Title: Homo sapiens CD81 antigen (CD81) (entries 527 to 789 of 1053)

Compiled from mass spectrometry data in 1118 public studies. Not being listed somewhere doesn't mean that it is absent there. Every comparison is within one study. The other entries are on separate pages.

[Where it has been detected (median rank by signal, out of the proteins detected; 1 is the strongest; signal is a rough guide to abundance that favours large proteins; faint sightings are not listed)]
KURAMOCHI cells — #2800 of 5100 (1 study)
A549 cells — #3100 of 6300 (20 studies, middle half 1600 to 3700)
1BR3-hTERT cells — #3400 of 7400 (1 study)
cortical organoids — #2700 of 4900 (3 studies, 1100 to 3200)
BT-20 cells — #3500 of 8100 (1 study)
AC16 cells — #3200 of 6500 (2 studies, 1900 to 4400)
Mono-Mac-6 cells — #3000 of 6000 (1 study)
ovarian carcinoma — #2600 of 4400 (1 study)
iPSC-derived astrocytes (Homo sapiens with JC polyomavirus) — #3400 of 7600 (1 study)
lung adenocarcinoma cells — #3300 of 7100 (2 studies, 2800 to 3900)
AML cells — #3100 of 6000 (1 study)
vertebra — #3000 of 5700 (1 study)
OV81.2 cells — #3400 of 7200 (1 study)
UT-7 cells — #3100 of 5900 (1 study)
LPS141 cells — #3300 of 6600 (1 study)
HEL cells — #3000 of 5500 (1 study)
induced regulatory T cells — #2400 of 3500 (1 study)
A549 cells (Homo sapiens with Simian adenovirus Y25 with Severe acute respiratory syndrome coronavirus 2) — #3200 of 6400 (1 study)
Huh7 cells (Homo sapiens with Severe acute respiratory syndrome coronavirus 2) — #3600 of 7600 (1 study)
intestinal organoid monolayers (Homo sapiens with microbial community) — #3200 of 6300 (1 study)
U-87 MG cells — #3100 of 5700 (2 studies, 790 to 5400)
N/TERT keratinocytes — #2800 of 4700 (1 study)
DU145 cells — #3200 of 6200 (2 studies, 2600 to 3900)
LM2 cells — #3500 of 7400 (1 study)
tumor pericytes — #3100 of 5600 (1 study)
A549 cells (Homo sapiens with Influenza A virus) — #3500 of 7300 (2 studies, 2600 to 4400)
SCaBER cells — #3000 of 5400 (1 study)
bladder cancer cell lines — #2900 of 4900 (1 study)
BT-474 cells — #3700 of 8000 (2 studies, 3200 to 4200)
intestinal organoid monolayers — #3300 of 6300 (1 study)
fibroblasts (Homo sapiens with Murine respirovirus) — #3600 of 7300 (1 study)
neurons — #3200 of 5800 (1 study)
fibroblasts (Homo sapiens with human cytomegalovirus) — #3400 of 6600 (1 study)
HEK293 Flp-In cells — #3900 of 8400 (1 study)
double-positive cells — #3200 of 5800 (1 study)
SD-1 cells — #3200 of 5700 (1 study)
NB4 cells — #3300 of 6000 (1 study)
low-grade serous ovarian carcinoma cell lines — #3100 of 5500 (1 study)
peripheral blood leukemia cells — #3200 of 5600 (3 studies, 3100 to 3500)
bronchial epithelial cells (Homo sapiens with Severe acute respiratory syndrome coronavirus 2) — #3100 of 5400 (1 study)
NCI-H2030 cells — #3500 of 6500 (2 studies, 2200 to 4700)
aortic smooth muscle cells — #3100 of 5300 (1 study)
NB1 cells — #3900 of 8300 (2 studies, 3400 to 4500)
HPNE cells — #3000 of 4900 (1 study)
esophagus — #3300 of 5800 (3 studies, 590 to 3400)
MM6 cells — #3300 of 5900 (1 study)
skin-derived mast cells — #2800 of 4100 (1 study)
NCI-H1568 cells — #3700 of 7200 (1 study)
brain organoids (Homo sapiens with Oropouche virus) — #3100 of 5200 (1 study)
MEL202 R625G-DEG cells — #3900 of 7900 (1 study)
peripheral blood AML blasts — #3300 of 5500 (1 study)
intestinal epithelial cell monolayers — #3300 of 5500 (1 study)
ovarian clear cell carcinoma cells — #3400 of 6100 (1 study)
mobilized peripheral blood CD34+ cells — #4000 of 8300 (1 study)
osteoblasts — #3700 of 7100 (1 study)
HFFF-TERT fibroblasts (Homo sapiens with Human betaherpesvirus 5) — #3700 of 7000 (2 studies, 2200 to 5300)
PSN1 cells — #4200 of 8900 (1 study)
SIG-M5 cells — #3400 of 5800 (1 study)
SK-N-BE(2) cells (Homo sapiens with Human alphaherpesvirus 3) — #3400 of 5600 (1 study)
LS1034 cells — #4100 of 7900 (1 study)
dermal microvascular endothelial cells — #3700 of 6500 (1 study)
MDA-MB-468 cells — #3800 of 6700 (3 studies, 1400 to 4200)
CD4+CCR6+ T cells — #3400 of 5000 (1 study)
bronchial epithelial cells (Homo sapiens with Severe acute respiratory syndrome-related coronavirus) — #3500 of 5400 (1 study)
enteroids — #3800 of 6300 (1 study)
embryoid bodies — #3300 of 4700 (1 study)
EGI-1 cells — #3700 of 5800 (1 study)
SKOV3-IP1 cells — #3800 of 6300 (1 study)
A549 cells (Homo sapiens with Influenza B virus) — #3600 of 5300 (1 study)
HaCaT cells — #4500 of 8400 (3 studies, 3400 to 4700)
SET-2 cells — #3800 of 5900 (1 study)
Ewing sarcoma xenograft tumors (Homo sapiens with Mus musculus) — #3700 of 5600 (1 study)
tumor — #3900 of 6200 (1 study)
T24 cells — #4400 of 7700 (2 studies, 3300 to 5500)
pelvis — #3700 of 5400 (1 study)
bone marrow mesenchymal stem cells — #4300 of 7100 (1 study)
HAP1 cells — #4400 of 7200 (6 studies, 3000 to 5700)
HEL92.1.7 cells — #3900 of 5800 (1 study)
KM12 cells — #4200 of 6700 (1 study)
SNU-C5 cells (Homo sapiens with Escherichia coli) — #5000 of 9100 (1 study)
THP-1 macrophages (Homo sapiens with Vaccinia virus) — #4400 of 7200 (1 study)
leukemic stem/progenitor cells — #4600 of 7800 (1 study)
cultured breast cell line — #4400 of 6900 (1 study)
SNU-C5 cells — #4800 of 8000 (1 study)
Flp-In 293 cells — #4800 of 7700 (1 study)
SK-MEL-2 cells — #4600 of 6600 (1 study)
D283 Med cells — #6200 of 9600 (1 study)

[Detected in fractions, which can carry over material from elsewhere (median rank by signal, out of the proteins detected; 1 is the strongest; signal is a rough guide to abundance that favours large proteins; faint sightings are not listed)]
OMM2.5 cells, extracellular vesicles — #5 of 1600 (1 study)
LAPC-4 cells, extracellular vesicles — #10 of 5600 (1 study)
endothelial cells, extracellular vesicles — #10 of 1100 (1 study)
ARPE-19 cells, extracellular vesicles — #19 of 1700 (1 study)
neuroblastoma xenograft, plasma membrane — #33 of 4300 (1 study)
HEK293T cells, virus-like particles — #5 of 93 (1 study)
brain white matter, myelin — #39 of 4600 (1 study)
SK-MEL-147 cells, extracellular vesicles — #13 of 500 (1 study)
MRC-5 cells, membranes — #34 of 2800 (1 study)
IMR-5 cells, plasma membrane — #48 of 4500 (1 study)
brain, extracellular matrix — #27 of 1200 (1 study)
NLF cells, plasma membrane — #53 of 4300 (1 study)
SH-SY5Y cells, plasma membrane — #58 of 4600 (1 study)
A3.01 cells, extracellular vesicles — #24 of 770 (1 study)
NB-EBC1 cells, plasma membrane — #68 of 5000 (1 study)
myoblasts, membranes — #53 of 3000 (1 study)
SK-N-AS cells, plasma membrane — #68 of 4400 (1 study)
culture medium, virions (Mason-Pfizer monkey virus with Homo sapiens) — #13 of 140 (1 study)
lung, extracellular vesicles — #50 of 1800 (1 study)
Expi293F cells, extracellular vesicles — #67 of 2900 (1 study)
C91/PL cells, virions (Homo sapiens with Human T-lymphotropic virus 1) — #59 of 2100 (1 study)
Kelly cells, plasma membrane — #75 of 3400 (1 study)
SK-N-BE(2)-C cells, plasma membrane — #99 of 4900 (1 study)
placental mesenchymal stromal cells, extracellular vesicles — #45 of 880 (1 study)
cardiac progenitor cells, extracellular vesicles — #48 of 960 (2 studies, 30 to 66)
MDA-MB-231 cells, extracellular vesicles — #53 of 1200 (9 studies, middle half 39 to 72)
milk, extracellular vesicles — #19 of 140 (1 study)
fibroblasts, mitochondria-enriched membranes — #92 of 3100 (1 study)
HEK293T cells, extracellular vesicles — #82 of 2300 (4 studies, 5 to 240)
aortic valve, extracellular vesicles — #55 of 900 (1 study)
ASC52telo cells, extracellular vesicles — #120 of 3700 (1 study)
MRC-5 cells, extracellular vesicles — #56 of 860 (2 studies, 20 to 92)
MOLM-14 cells, extracellular vesicles — #100 of 2800 (1 study)
natural killer cells, extracellular vesicles — #52 of 700 (1 study)
iPSC-derived astrocytes, extracellular vesicles — #120 of 3600 (1 study)
MCF10A cells, extracellular vesicles — #65 of 1000 (3 studies, 6 to 100)
glomerulus, cellular fraction — #98 of 2300 (1 study)
cerebral organoids, extracellular vesicles — #79 of 1300 (1 study)
stromal vascular fraction, extracellular vesicles — #45 of 390 (1 study)
glioma cells, extracellular vesicles — #73 of 980 (1 study)
regulatory T cells, extracellular vesicles — #68 of 840 (1 study)
brain microvascular endothelial cells, extracellular vesicles (Homo sapiens with Escherichia coli) — #82 of 1200 (1 study)
AC16 cells, extracellular vesicles — #120 of 2000 (1 study)
skin fibroblasts, extracellular vesicles — #62 of 520 (1 study)
fibroblasts, virions (human cytomegalovirus with Homo sapiens) — #56 of 400 (1 study)
glioblastoma cells, mitochondria-associated membranes — #240 of 7500 (1 study)
ascites, extracellular vesicles — #110 of 1500 (1 study)
SK-OV-3 cells, extracellular vesicles — #98 of 1200 (1 study)
CD8+ T cells, extracellular vesicles — #69 of 580 (1 study)
HCT116 cells, extracellular vesicles — #100 of 1200 (2 studies, 35 to 170)
breast fibroblasts, extracellular vesicles — #98 of 1100 (1 study)
NGP cells, plasma membrane — #220 of 5500 (1 study)
NBL-S cells, plasma membrane — #200 of 4800 (1 study)
PC-3 cells, extracellular vesicles — #94 of 1000 (1 study)
iPSC-derived astrocytes, extracellular vesicles (Homo sapiens with JC polyomavirus) — #180 of 3600 (1 study)
vascular smooth muscle cells, extracellular vesicles — #190 of 3900 (1 study)
fibroblasts, culture medium — #110 of 1300 (1 study)
saliva, extracellular vesicles — #78 of 660 (1 study)
prefrontal cortex, small extracellular vesicles — #69 of 510 (1 study)
adipocytes, extracellular vesicles — #100 of 920 (1 study)
hippocampus, RIPA buffer extract — #210 of 4200 (1 study)
brain microvascular endothelial cells, extracellular vesicles — #130 of 1500 (1 study)
RL95-2 cells, extracellular vesicles — #130 of 1400 (1 study)
trophectoderm stem cells, extracellular vesicles — #160 of 2300 (1 study)
HEK293 cells, extracellular vesicles — #94 of 770 (1 study)
cerebrospinal fluid, extracellular vesicles — #100 of 880 (2 studies, 63 to 140)
AGS cells, extracellular vesicles — #130 of 1400 (1 study)
HEK293T cells, culture medium — #140 of 1600 (1 study)
AGS cells, extracellular vesicles (Homo sapiens with Helicobacter pylori) — #140 of 1600 (1 study)
ARPE-19 cells, early endosomes — #180 of 2600 (1 study)
carotid atherosclerotic plaque, extracellular vesicles — #110 of 980 (2 studies, 75 to 150)
CD4+ T cells, extracellular vesicles — #120 of 1000 (1 study)
SupT1 cells, virions (Homo sapiens with Human immunodeficiency virus 1) — #72 of 370 (1 study)
Jurkat cells, SMA-resistant membranes — #150 of 1500 (1 study)
white matter, extracellular vesicles — #230 of 3500 (1 study)
brain, extracellular vesicles — #200 of 2400 (2 studies, 190 to 220)
LoVo cells, extracellular vesicles — #180 of 2000 (1 study)
HEK293T cells, mitochondria — #220 of 2800 (2 studies, 91 to 350)
AMO-1 cells, cell surface — #240 of 3400 (1 study)
breast adipose tissue, extracellular vesicles — #200 of 2300 (1 study)
cerebral cortex, microvessels — #330 of 6100 (1 study)
neuroblastoma tumoroids, culture medium — #160 of 1200 (1 study)
rhabdomyosarcoma cells, membranes — #310 of 4500 (1 study)
kidney tubulointerstitium, cellular fraction — #220 of 2000 (1 study)
hippocampus, extracellular matrix — #110 of 500 (1 study)
K562 cells, extracellular vesicles — #210 of 1700 (2 studies, 190 to 220)
virions (Human betaherpesvirus 5 with Homo sapiens) — #240 of 2300 (2 studies, 170 to 320)
Man-13 embryonic stem cells, culture medium — #240 of 2300 (1 study)
LoVo cells, culture medium — #240 of 2100 (1 study)
RKO cells, culture medium — #250 of 2200 (1 study)
HL-60 cells, SMA-resistant membranes — #200 of 1400 (1 study)
MDA-MB-231 cells, exosomes — #130 of 530 (1 study)
N/TERT keratinocytes, cell surface — #300 of 2800 (1 study)
SW480 cells, extracellular vesicles — #240 of 1600 (2 studies, 150 to 330)
prefrontal cortex, large extracellular vesicles — #190 of 1100 (1 study)
SW480 cells, culture medium — #370 of 3700 (2 studies, 330 to 410)
U2OS cells, mitochondrial membranes — #370 of 3600 (1 study)
urine, extracellular vesicles — #210 of 1100 (7 studies, 57 to 590)
adipose-derived stem cells, culture medium — #170 of 700 (1 study)
glomerulus, extracellular matrix-enriched fraction — #210 of 1100 (1 study)
ARPE-19 cells, late endosomes — #320 of 2400 (1 study)
lung, insoluble fraction — #240 of 1400 (1 study)
A549 cells, early endosomes (Homo sapiens with Influenza A virus) — #570 of 7400 (1 study)
HEK293 cells, exported nanoparticle-condensate complexes — #340 of 2500 (1 study)
HUVEC, extracellular vesicles (Homo sapiens with Zika virus) — #170 of 660 (1 study)
engineered vascular tissue, soluble extract — #620 of 8100 (1 study)
bone marrow, extracellular vesicles — #210 of 950 (1 study)
HCT116 cells, culture medium — #340 of 2400 (2 studies, 300 to 390)
COLO 205 cells, extracellular vesicles — #320 of 2100 (1 study)
Jurkat cells, extracellular vesicles — #470 of 4100 (2 studies, 37 to 900)
amniotic fluid, extracellular vesicles — #430 of 3400 (2 studies, 100 to 760)
K562 cells, SMA-resistant membranes — #200 of 710 (1 study)
SHEP21N cells, membranes — #430 of 3200 (1 study)
LS1034 cells, culture medium — #570 of 5700 (1 study)
BJAB cells, cell surface — #240 of 940 (1 study)
mesenchymal stromal cells, extracellular vesicles — #360 of 2200 (1 study)
U2OS cells, mitochondria-enriched membranes — #490 of 3900 (1 study)
glioblastoma cells, culture medium — #390 of 2400 (1 study)
HT-29 cells, culture medium — #370 of 2200 (1 study)
HEK293 cells, mitochondria — #430 of 2800 (5 studies, 150 to 660)
A549 cells, late endosomes (Homo sapiens with Influenza A virus) — #700 of 7200 (1 study)
PLB-985 cells, extracellular vesicles (Homo sapiens with Aspergillus fumigatus) — #330 of 1500 (1 study)
umbilical vein endothelial cells, mitochondria — #460 of 2900 (1 study)
angular gyrus, Sarkosyl-soluble fraction — #550 of 4000 (1 study)
foreskin fibroblasts, cytoplasm — #660 of 5900 (1 study)
dermal fibroblasts, extracellular matrix — #320 of 1400 (1 study)
PLB-985 cells, extracellular vesicles — #340 of 1400 (1 study)
HUVEC, extracellular matrix deposit — #370 of 1700 (1 study)
metastatic melanoma tissue, extracellular vesicles — #710 of 6000 (1 study)
MCF7 cells, extracellular vesicles — #420 of 2000 (5 studies, 10 to 710)
blood serum, depleted of abundant proteins — #330 of 1200 (1 study)
Ewing sarcoma xenograft tumors, plasma membrane (Homo sapiens with Mus musculus) — #410 of 1800 (1 study)
LNCaP cells, extracellular vesicles — #590 of 3800 (1 study)
NCCIT cells, membranes — #560 of 3400 (1 study)
foreskin fibroblasts, nucleus — #640 of 4500 (1 study)
PANC-1 cells, extracellular vesicles — #500 of 2500 (1 study)
K562 cells, mitochondria insoluble fraction — #510 of 2700 (1 study)
HEK293T cells, lysosomes — #510 of 2600 (1 study)
fetal cortex cerebroids, insoluble extracellular matrix fraction — #500 of 2500 (1 study)
IMR-90 cells, lysosomes — #360 of 1300 (1 study)
K562 cells, lysosomes — #630 of 3700 (1 study)
MIA PaCa-2 cells, culture medium — #530 of 2600 (1 study)
HT-29 cells, extracellular vesicles — #500 of 2300 (1 study)
PANC-1 cells, culture medium — #490 of 2200 (2 studies, 400 to 580)
THP-1 macrophages, lipid droplets — #440 of 1600 (1 study)
HCT116 cells, membranes — #620 of 3100 (2 studies, 590 to 650)
Caco-2 cells, extracellular vesicles — #460 of 1700 (1 study)
umbilical vein endothelial cells, mitochondria (Homo sapiens with Acinetobacter baumannii) — #580 of 2600 (1 study)
MDA-MB-231 cells, membranes — #750 of 4300 (1 study)
breast cancer cell lines, culture medium — #440 of 1500 (1 study)
MDA-MB-231 cells, cytosol — #760 of 4200 (1 study)
substantia nigra, neuromelanin granules — #520 of 1800 (1 study)
COLO 205 cells, culture medium — #590 of 2200 (1 study)
SH-SY5Y cells, mitochondria — #690 of 3000 (1 study)
BEAS-2B cells, cytoplasm — #820 of 3800 (1 study)
spinal cord, synaptoneurosomes — #1000 of 5500 (1 study)
Caco-2 cells, membranes — #740 of 2600 (1 study)
induced pluripotent stem cells, mitochondria-enriched membranes — #830 of 3300 (1 study)
HEK293T cells, FUS droplets — #700 of 2400 (1 study)
HCT116 cells, mitochondria — #770 of 2700 (1 study)
liver, microsomes — #1000 of 3800 (1 study)
retina, RIPA buffer extract — #1200 of 4600 (1 study)
IMR-90 cells, soluble fraction — #1500 of 7100 (1 study)
liver, low-speed pellet — #1100 of 3600 (1 study)
MDA-MB-231 cells, nucleus — #1200 of 4600 (1 study)
HEK293F cells, cytoplasm — #1400 of 5700 (1 study)
fibroblasts, organelles (Homo sapiens with Murine respirovirus) — #1500 of 6700 (1 study)
cerebral cortex, synaptoneurosomes — #1400 of 5400 (1 study)
fibroblasts, organelles — #1600 of 6700 (1 study)

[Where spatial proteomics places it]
plasma membrane — MRC-5 cells, fibroblasts, HFFF2 cells, HEK293 cells, U2OS cells, CFBE41o- cells

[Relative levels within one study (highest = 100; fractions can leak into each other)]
central nervous system cancer cell lines 100, pleura cancer cell lines 98, thyroid cancer cells 92, kidney cancer cell lines 83, down to pancreas cancer cell lines 32
hCMEC/D3 cells plasma membrane 100, HBMEC/ciB cells plasma membrane 98, HBMEC/ciB cells crude membranes 54, hCMEC/D3 cells crude membranes 49
HCC1569 cells 100, BT-549 cells 89, HCC1187 cells 64, MCF7 cells 54, down to HCC70 cells 29
MDA-MB-157 cells 100, HCC1143 cells 63, BT-20 cells 53, SUM149PT cells 44, down to T47D cells 32
HCC2157 cells 100, MDA-MB-231 cells 73, SUM185PE cells 72, BT-549 cells 59, down to HCC1937 cells 36
foreskin fibroblasts 100, embryonic stem cells 44, embryoid bodies 43